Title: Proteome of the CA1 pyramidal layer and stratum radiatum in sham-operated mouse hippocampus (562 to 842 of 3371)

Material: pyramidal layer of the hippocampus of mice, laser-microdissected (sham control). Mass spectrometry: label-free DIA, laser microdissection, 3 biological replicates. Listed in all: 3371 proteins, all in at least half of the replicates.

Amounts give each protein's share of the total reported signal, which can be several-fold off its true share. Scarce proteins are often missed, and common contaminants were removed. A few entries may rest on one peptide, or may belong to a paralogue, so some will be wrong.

562. Mitochondrial import inner membrane translocase subunit Tim9 (Timm9) [0.03%]
563. Rho guanine nucleotide exchange factor 2 (Arhgef2) [0.03%]
564. Isoaspartyl peptidase/L-asparaginase (Asrgl1) [0.03%]
565. Glycogen synthase kinase-3 beta (Gsk3b) [0.029%]
566. Protein phosphatase 1 regulatory subunit 7 (Ppp1r7) [0.029%]
567. U1 small nuclear ribonucleoprotein 70 kDa (Snrnp70) [0.029%]
568. Phospholemman (Fxyd1) [0.029%]
569. Gamma-aminobutyric acid receptor-associated protein-like 2 (Gabarapl2) [0.029%]
570. Plexin-A4 (Plxna4) [0.029%]
571. Gephyrin (Gphn) [0.029%]
572. Guanine deaminase (Gda) [0.029%]
573. Aspartate--tRNA ligase, cytoplasmic (Dars1) [0.029%]
574. Protein-L-isoaspartate(D-aspartate) O-methyltransferase (Pcmt1) [0.029%]
575. Dynein light chain roadblock-type 1 (Dynlrb1) [0.029%]
576. Probable proton-coupled zinc antiporter SLC30A3 (Slc30a3) [0.029%]
577. Activator of 90 kDa heat shock protein ATPase homolog 1 (Ahsa1) [0.029%]
578. Large ribosomal subunit protein eL28 (Rpl28) [0.028%]
579. WD repeat-containing protein 7 (Wdr7) [0.028%]
580. WAS/WASL-interacting protein family member 3 (Wipf3) [0.028%]
581. Histone H1.0 (H1-0) [0.028%]
582. Tubulin beta-4A chain (Tubb4a) [0.028%]
583. Beta-1,4 N-acetylgalactosaminyltransferase 2 (B4galnt2) [0.028%]
584. Putative adenosylhomocysteinase 3 (Ahcyl2) [0.028%]
585. Versican core protein (Vcan) [0.028%]
586. Cytochrome c oxidase subunit 7C, mitochondrial (Cox7c) [0.028%]
587. Serine/threonine-protein phosphatase PP1-gamma catalytic subunit (Ppp1cc) [0.028%]
588. Paraspeckle component 1 (Pspc1) [0.028%]
589. Voltage-gated potassium channel subunit beta-2 (Kcnab2) [0.028%]
590. Neuronal membrane glycoprotein M6-b (Gpm6b) [0.028%]
591. Protein phosphatase 1E (Ppm1e) [0.028%]
592. Myeloid leukemia factor 2 (Mlf2) [0.027%]
593. Neuronal cell adhesion molecule (Nrcam) [0.027%]
594. Carboxypeptidase E (Cpe) [0.027%]
595. Serine/threonine-protein kinase DCLK1 (Dclk1) [0.027%]
596. Annexin A5 (Anxa5) [0.027%]
597. S-adenosylhomocysteine hydrolase-like protein 1 (Ahcyl1) [0.027%]
598. Cleavage and polyadenylation specificity factor subunit 5 (Nudt21) [0.027%]
599. V-type proton ATPase subunit G 2 (Atp6v1g2) [0.027%]
600. Rho-related GTP-binding protein RhoB (Rhob) [0.027%]
601. Cell adhesion molecule 3 (Cadm3) [0.027%]
602. Hsc70-interacting protein (St13) [0.027%]
603. Espin (Espn) [0.027%]
604. Protein BRICK1 (Brk1) [0.027%]
605. Protein kinase C alpha type (Prkca) [0.027%]
606. Ubiquitin-conjugating enzyme E2 D3 (Ube2d3/Ube2d2) [0.027%]
607. Peptidyl-prolyl cis-trans isomerase FKBP2 (Fkbp2) [0.027%]
608. Glycine--tRNA ligase (Gars1) [0.027%]
609. Protein NipSnap homolog 2 (Nipsnap2) [0.027%]
610. Arf-GAP with GTPase, ANK repeat and PH domain-containing protein 2 (Agap2) [0.027%]
611. T-complex protein 1 subunit delta (Cct4) [0.027%]
612. Hippocalcin-like protein 4 (Hpcal4) [0.027%]
613. Sorting nexin-12 (Snx12) [0.027%]
614. Apoptotic chromatin condensation inducer in the nucleus (Acin1) [0.027%]
615. UDP-N-acetylglucosamine--peptide N-acetylglucosaminyltransferase 110 kDa subunit (Ogt) [0.027%]
616. Dihydropyrimidinase-related protein 4 (Dpysl4) [0.027%]
617. Active breakpoint cluster region-related protein (Abr) [0.027%]
618. Band 4.1-like protein 1 (Epb41l1) [0.026%]
619. G-protein coupled receptor 37-like 1 (Gpr37l1) [0.026%]
620. NADP-dependent malic enzyme (Me1) [0.026%]
621. Actin nucleation-promoting factor WASL (Wasl) [0.026%]
622. Alpha-synuclein (Snca) [0.026%]
623. Eukaryotic translation initiation factor 4H (Eif4h) [0.026%]
624. Calmodulin regulator protein PCP4 (Pcp4) [0.026%]
625. Rap1 GTPase-GDP dissociation stimulator 1 (Rap1gds1) [0.026%]
626. ATPase GET3 (Get3) [0.026%]
627. Heat shock 70 kDa protein 4L (Hspa4l) [0.026%]
628. Vacuolar protein sorting-associated protein VTA1 homolog (Vta1) [0.026%]
629. Thiamine-triphosphatase (Thtpa) [0.026%, seen in 2 of 3]
630. Metabotropic glutamate receptor 5 (Grm5) [0.026%]
631. Band 4.1-like protein 3 (Epb41l3) [0.026%]
632. Phosphatidylinositol 5-phosphate 4-kinase type-2 gamma (Pip4k2c) [0.026%]
633. Mitochondrial proton/calcium exchanger protein (Letm1) [0.026%]
634. Mitochondrial import inner membrane translocase subunit Tim10 (Timm10) [0.025%]
635. MICOS complex subunit Mic25 (Chchd6) [0.025%]
636. ADP-ribosylation factor-like protein 8B (Arl8b) [0.025%]
637. Costars family protein ABRACL (Abracl) [0.025%]
638. Flotillin-1 (Flot1) [0.025%]
639. D-beta-hydroxybutyrate dehydrogenase, mitochondrial (Bdh1) [0.025%]
640. Glycerol-3-phosphate dehydrogenase 1-like protein (Gpd1l) [0.025%]
641. Cathepsin D (Ctsd) [0.025%]
642. Serine/threonine-protein phosphatase 2A 55 kDa regulatory subunit B alpha isoform (Ppp2r2a) [0.025%]
643. Histidine--tRNA ligase, cytoplasmic (Hars1) [0.025%]
644. Protein SET (Set) [0.025%]
645. Calnexin (Canx) [0.025%]
646. Dematin (Dmtn) [0.025%]
647. Vesicle-associated membrane protein-associated protein A (Vapa) [0.025%]
648. Platelet-activating factor acetylhydrolase IB subunit alpha2 (Pafah1b2) [0.025%]
649. Ras-related protein Ral-A (Rala) [0.025%]
650. Programmed cell death protein 10 (Pdcd10) [0.025%]
651. Small nuclear ribonucleoprotein Sm D2 (Snrpd2) [0.025%]
652. Heat shock protein 105 kDa (Hsph1) [0.025%]
653. Succinate-semialdehyde dehydrogenase, mitochondrial (Aldh5a1) [0.024%]
654. Adenylyl cyclase-associated protein 1 (Cap1) [0.024%]
655. Protein lin-7 homolog C (Lin7c) [0.024%]
656. Threonine--tRNA ligase 1, cytoplasmic (Tars1) [0.024%]
657. AP-3 complex subunit beta-2 (Ap3b2) [0.024%]
658. Ras-related protein Rab-6A (Rab6a) [0.024%]
659. BTB/POZ domain-containing protein KCTD12 (Kctd12) [0.024%]
660. Beta-hexosaminidase subunit beta (Hexb) [0.024%]
661. 26S proteasome regulatory subunit 6B (Psmc4) [0.024%]
662. Kalirin (Kalrn) [0.024%]
663. Small nuclear ribonucleoprotein F (Snrpf) [0.024%]
664. Liprin-alpha-3 (Ppfia3) [0.024%]
665. 2',3'-cyclic-nucleotide 3'-phosphodiesterase (Cnp) [0.024%]
666. COP9 signalosome complex subunit 7a (Cops7a) [0.024%]
667. Mitochondrial import receptor subunit TOM20 homolog (Tomm20) [0.024%]
668. Numb-like protein (Numbl) [0.024%]
669. RNA-splicing ligase RtcB homolog (Rtcb) [0.024%]
670. Protein LYRIC (Mtdh) [0.024%]
671. Dihydropyrimidinase-related protein 3 (Dpysl3) [0.024%]
672. Unconventional myosin-Va (Myo5a) [0.024%]
673. Neutral alpha-glucosidase AB (Ganab) [0.024%]
674. Ras-related protein M-Ras (Mras) [0.024%]
675. Prelamin-A/C (Lmna) [0.024%]
676. COP9 signalosome complex subunit 1 (Gps1) [0.024%]
677. Large ribosomal subunit protein eL27 (Rpl27) [0.024%]
678. Splicing factor U2AF 35 kDa subunit (U2af1) [0.024%]
679. Glycylpeptide N-tetradecanoyltransferase 1 (Nmt1) [0.023%]
680. Myosin-9 (Myh9) [0.023%]
681. Isocitrate dehydrogenase [NADP], mitochondrial (Idh2) [0.023%]
682. Tropomodulin-2 (Tmod2) [0.023%]
683. G protein-regulated inducer of neurite outgrowth 1 (Gprin1) [0.023%]
684. Methylglutaconyl-CoA hydratase, mitochondrial (Auh) [0.023%]
685. Proteasome subunit alpha type-7 (Psma7) [0.023%]
686. Alanine--tRNA ligase, cytoplasmic (Aars1) [0.023%]
687. Metabotropic glycine receptor (Gpr158) [0.023%]
688. Proto-oncogene tyrosine-protein kinase Src (Src) [0.023%]
689. Small ribosomal subunit protein eS24 (Rps24) [0.023%]
690. COP9 signalosome complex subunit 3 (Cops3) [0.023%]
691. Protein disulfide-isomerase (P4hb) [0.023%]
692. Guanine nucleotide-binding protein G(I)/G(S)/G(O) subunit gamma-5 (Gng5) [0.023%]
693. Transaldolase (Taldo1) [0.023%]
694. Elongation factor 1-delta (Eef1d) [0.023%]
695. Cell cycle exit and neuronal differentiation protein 1 (Cend1) [0.023%]
696. Pyruvate carboxylase, mitochondrial (Pc) [0.023%]
697. 5'-nucleotidase domain-containing protein 3 (Nt5dc3) [0.023%]
698. NADH dehydrogenase [ubiquinone] 1 beta subcomplex subunit 5, mitochondrial (Ndufb5) [0.023%]
699. F-box/LRR-repeat protein 16 (Fbxl16) [0.023%]
700. Astrocytic phosphoprotein PEA-15 (Pea15) [0.023%]
701. MAP kinase-activating death domain protein (Madd) [0.023%]
702. Arf-GAP with GTPase, ANK repeat and PH domain-containing protein 3 (Agap3) [0.023%]
703. Isocitrate dehydrogenase [NAD] subunit gamma 1, mitochondrial (Idh3g) [0.023%]
704. Non-POU domain-containing octamer-binding protein (Nono) [0.023%]
705. Phosphatase and actin regulator 1 (Phactr1) [0.022%]
706. Disks large-associated protein 1 (Dlgap1) [0.022%]
707. Neuronal growth regulator 1 (Negr1) [0.022%]
708. Major prion protein (Prnp) [0.022%]
709. Drebrin (Dbn1) [0.022%]
710. ATP synthase F(0) complex subunit f, mitochondrial (Atp5mf) [0.022%]
711. NADPH--cytochrome P450 reductase (Por) [0.022%]
712. Large ribosomal subunit protein eL14 (Rpl14) [0.022%]
713. MICOS complex subunit Mic19 (Chchd3) [0.022%]
714. UMP-CMP kinase (Cmpk1) [0.022%]
715. Ephrin type-A receptor 4 (Epha4) [0.022%]
716. Ras-related protein Ral-B (Ralb) [0.022%]
717. Glutamate receptor ionotropic, NMDA 2B (Grin2b) [0.022%]
718. Transcriptional regulator protein Pur-beta (Purb) [0.022%]
719. Dynamin-like GTPase OPA1, mitochondrial (Opa1) [0.022%]
720. Dual specificity calcium/calmodulin-dependent 3',5'-cyclic nucleotide phosphodiesterase 1A (Pde1a) [0.022%]
721. Peptidyl-prolyl cis-trans isomerase D (Ppid) [0.022%]
722. Methylmalonate-semialdehyde/malonate-semialdehyde dehydrogenase [acylating], mitochondrial (Aldh6a1) [0.022%]
723. Secernin-1 (Scrn1) [0.022%]
724. Protein PALS2 (Pals2) [0.022%]
725. NADH dehydrogenase [ubiquinone] 1 alpha subcomplex subunit 5 (Ndufa5) [0.022%]
726. MAP6 domain-containing protein 1 (Map6d1) [0.022%]
727. Protein phosphatase methylesterase 1 (Ppme1) [0.022%]
728. Inactive dipeptidyl peptidase 10 (Dpp10) [0.022%]
729. PEX5-related protein (Pex5l) [0.022%]
730. Heterogeneous nuclear ribonucleoprotein H2 (Hnrnph2) [0.022%]
731. Rho GDP-dissociation inhibitor 1 (Arhgdia) [0.021%]
732. Cortactin-binding protein 2 (Cttnbp2) [0.021%]
733. Regulating synaptic membrane exocytosis protein 1 (Rims1) [0.021%]
734. RNA binding motif protein, X-linked-like-1 (Rbmxl1) [0.021%]
735. Regulator of G-protein signaling 7 (Rgs7) [0.021%]
736. Rho-associated protein kinase 2 (Rock2) [0.021%]
737. Adenosylhomocysteinase (Ahcy) [0.021%]
738. CYFIP-related Rac1 interactor A (Cyria) [0.021%]
739. Serine/threonine-protein phosphatase 2A activator (Ptpa) [0.021%]
740. Large ribosomal subunit protein uL22 (Rpl17) [0.021%]
741. Guanine nucleotide-binding protein G(I)/G(S)/G(O) subunit gamma-2 (Gng2) [0.021%]
742. EPM2A-interacting protein 1 (Epm2aip1) [0.021%]
743. Flotillin-2 (Flot2) [0.021%]
744. Guanine nucleotide-binding protein G(z) subunit alpha (Gnaz) [0.021%]
745. Programmed cell death 6-interacting protein (Pdcd6ip) [0.021%]
746. Alpha-actinin-1 (Actn1) [0.021%]
747. 26S proteasome regulatory subunit 4 (Psmc1) [0.021%]
748. Homer protein homolog 2 (Homer2) [0.021%]
749. Ras-related protein Rab-4B (Rab4b) [0.021%]
750. UV excision repair protein RAD23 homolog B (Rad23b) [0.021%]
751. Nuclear transport factor 2 (Nutf2) [0.021%]
752. NADH dehydrogenase [ubiquinone] iron-sulfur protein 4, mitochondrial (Ndufs4) [0.021%]
753. Receptor-type tyrosine-protein phosphatase S (Ptprs) [0.021%]
754. Neurexin-3 (Nrxn3) [0.02%]
755. Atlastin-1 (Atl1) [0.02%]
756. Eukaryotic translation initiation factor 4 gamma 1 (Eif4g1) [0.02%]
757. Probable ATP-dependent RNA helicase DDX41 (Ddx41) [0.02%]
758. Phosphatidylinositol 5-phosphate 4-kinase type-2 beta (Pip4k2b) [0.02%]
759. Heterochromatin protein 1-binding protein 3 (Hp1bp3) [0.02%]
760. NADH-cytochrome b5 reductase 3 (Cyb5r3) [0.02%]
761. NADH dehydrogenase [ubiquinone] 1 alpha subcomplex subunit 3 (Ndufa3) [0.02%]
762. Phosphoserine aminotransferase (Psat1) [0.02%]
763. Proteasome subunit beta type-1 (Psmb1) [0.02%]
764. MOB-like protein phocein (Mob4) [0.02%]
765. Coronin-1B (Coro1b) [0.02%]
766. Alpha-aminoadipic semialdehyde dehydrogenase (Aldh7a1) [0.02%]
767. Membrane-associated progesterone receptor component 2 (Pgrmc2) [0.02%]
768. Na(+)/H(+) exchange regulatory cofactor NHE-RF1 (Nherf1) [0.02%]
769. Disks large homolog 1 (Dlg1) [0.02%]
770. Nucleosome assembly protein 1-like 4 (Nap1l4) [0.02%]
771. Dynamin-3 (Dnm3) [0.02%]
772. Large ribosomal subunit protein P2 (Rplp2) [0.02%]
773. Dihydropyrimidinase-related protein 5 (Dpysl5) [0.02%]
774. cGMP-dependent 3',5'-cyclic phosphodiesterase (Pde2a) [0.02%]
775. Ras-related protein Rab-18 (Rab18) [0.02%]
776. Sorting nexin-27 (Snx27) [0.02%]
777. Plastin-3 (Pls3) [0.02%]
778. Spectrin beta chain, erythrocytic (Sptb) [0.02%]
779. Calbindin (Calb1) [0.02%]
780. Glia maturation factor beta (Gmfb) [0.02%]
781. Neurabin-2 (Ppp1r9b) [0.019%]
782. Aldehyde dehydrogenase, mitochondrial (Aldh2) [0.019%]
783. Calcium uniporter protein, mitochondrial (Mcu) [0.019%]
784. Transforming protein RhoA (Rhoa) [0.019%]
785. Aldo-keto reductase family 1 member A1 (Akr1a1) [0.019%]
786. ATP-dependent RNA helicase DDX1 (Ddx1) [0.019%]
787. PH and SEC7 domain-containing protein 3 (Psd3) [0.019%]
788. Apolipoprotein E (Apoe) [0.019%]
789. Dynactin subunit 2 (Dctn2) [0.019%]
790. Albumin (Alb) [0.019%]
791. Heterogeneous nuclear ribonucleoprotein L-like (Hnrnpll) [0.019%]
792. Tripartite motif-containing protein 2 (Trim2) [0.019%]
793. Voltage-dependent calcium channel gamma-8 subunit (Cacng8) [0.019%]
794. Small glutamine-rich tetratricopeptide repeat-containing protein alpha (Sgta) [0.019%]
795. Histone H3.1 (H3c1/H3c2) [0.019%]
796. Reticulon-3 (Rtn3) [0.019%]
797. Small ribosomal subunit protein eS12 (Rps12) [0.019%]
798. Guanylate kinase (Guk1) [0.019%]
799. Ubiquitin-conjugating enzyme E2 K (Ube2k) [0.019%]
800. Large ribosomal subunit protein uL3 (Rpl3) [0.019%]
801. Heterogeneous nuclear ribonucleoprotein D0 (Hnrnpd) [0.019%]
802. PC4 and SFRS1-interacting protein (Psip1) [0.019%]
803. Dolichyl-diphosphooligosaccharide--protein glycosyltransferase 48 kDa subunit (Ddost) [0.019%]
804. ADP-ribosylation factor 4 (Arf4) [0.019%]
805. Annexin A6 (Anxa6) [0.019%]
806. NEDD8-conjugating enzyme Ubc12 (Ube2m) [0.019%]
807. AP2-associated protein kinase 1 (Aak1) [0.019%]
808. Propionyl-CoA carboxylase alpha chain, mitochondrial (Pcca) [0.018%]
809. ATP-dependent RNA helicase DDX3X (Ddx3x) [0.018%]
810. Glypican-1 (Gpc1) [0.018%]
811. Nuclear ubiquitous casein and cyclin-dependent kinase substrate 1 (Nucks1) [0.018%]
812. Prolow-density lipoprotein receptor-related protein 1 (Lrp1) [0.018%]
813. Phospholipid-transporting ATPase IA (Atp8a1) [0.018%]
814. Myotubularin-related protein 5 (Sbf1) [0.018%]
815. Electron transfer flavoprotein subunit beta (Etfb) [0.018%]
816. Elongin-C (Eloc) [0.018%]
817. Mitochondrial carrier homolog 1 (Mtch1) [0.018%]
818. Interleukin enhancer-binding factor 2 (Ilf2) [0.018%]
819. Adenosine 5'-monophosphoramidase HINT1 (Hint1) [0.018%]
820. COP9 signalosome complex subunit 6 (Cops6) [0.018%]
821. Very-long-chain enoyl-CoA reductase (Tecr) [0.018%]
822. Pyridoxal phosphate homeostasis protein (Plpbp) [0.018%]
823. Large ribosomal subunit protein eL42 (Rpl36a) [0.018%]
824. Serine--tRNA ligase, cytoplasmic (Sars1) [0.018%]
825. Phosphatidylinositol 4-phosphate 5-kinase type-1 gamma (Pip5k1c) [0.018%]
826. Monoglyceride lipase (Mgll) [0.018%]
827. Myelin-oligodendrocyte glycoprotein (Mog) [0.018%]
828. Dynein light chain 1, cytoplasmic (Dynll1) [0.018%]
829. NADH dehydrogenase [ubiquinone] iron-sulfur protein 8, mitochondrial (Ndufs8) [0.018%]
830. Tyrosine--tRNA ligase, cytoplasmic (Yars1) [0.018%]
831. Eukaryotic translation initiation factor 2 subunit 1 (Eif2s1) [0.018%]
832. LanC-like protein 2 (Lancl2) [0.018%]
833. Vimentin (Vim) [0.018%]
834. 26S proteasome regulatory subunit 7 (Psmc2) [0.018%]
835. AMP deaminase 2 (Ampd2) [0.018%]
836. PRA1 family protein 3 (Arl6ip5) [0.018%]
837. Ras GTPase-activating-like protein IQGAP2 (Iqgap2) [0.018%]
838. Ras-related protein Rab-35 (Rab35) [0.018%]
839. Cleavage and polyadenylation specificity factor subunit 6 (Cpsf6) [0.018%]
840. Solute carrier family 12 member 6 (Slc12a6) [0.018%]
841. T-complex protein 1 subunit eta (Cct7) [0.018%]
842. Trafficking protein particle complex subunit 3 (Trappc3) [0.018%]